Proteins co-purifying with tagged TcHYP in Trypanosoma cruzi Dm28c

TcHYP is a hypothetical protein found in the search for T. cruzi mRNA export components, with no clear counterpart outside kinetoplastids. A tagged version was affinity-purified from cultured T. cruzi Dm28c cells and compared with untagged wild-type cells processed in parallel.

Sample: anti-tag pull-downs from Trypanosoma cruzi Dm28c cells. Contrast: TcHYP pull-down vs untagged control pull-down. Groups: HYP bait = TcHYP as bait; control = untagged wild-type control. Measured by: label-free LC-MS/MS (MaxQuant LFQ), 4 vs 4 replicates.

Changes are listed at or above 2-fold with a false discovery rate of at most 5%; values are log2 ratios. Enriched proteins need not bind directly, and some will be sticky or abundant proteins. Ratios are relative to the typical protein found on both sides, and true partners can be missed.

Of 38 proteins tested, 11 were enriched.

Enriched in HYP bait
gene	name	log2_ratio	replicates_agreeing
TcCLB.511051.50	40S ribosomal protein S4, putative	+3.0	4/4

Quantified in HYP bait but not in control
gene_name	description	replicates_detected
TcCLB.506435.150	Uncharacterized protein	4/4
TcCLB.509965.290	p22 protein precursor, putative	4/4
TcCLB.511727.290	nuclear RNA binding domain	4/4
TcCLB.507519.110	60S ribosomal protein L7, putative	4/4
TcCLB.507251.20	ribosomal protein L21E (60S), putative	4/4
TcCLB.510579.80	60S ribosomal protein L10, putative	4/4
TcCLB.506241.170	40S ribosomal protein S6, putative	4/4
TcCLB.507709.50	60S ribosomal protein L6, putative	4/4
TcCLB.510323.30	60S ribosomal protein L13, putative	4/4
TcCLB.511277.160	60S ribosomal protein L10a, putative	4/4

Most enriched proteins belong to both ribosomal subunits, which suggests association with ribosomes or mRNA-protein particles, though ribosomal proteins are also common background in such purifications. A nuclear RNA-binding-domain protein and a p22 protein precursor were detected only with the bait.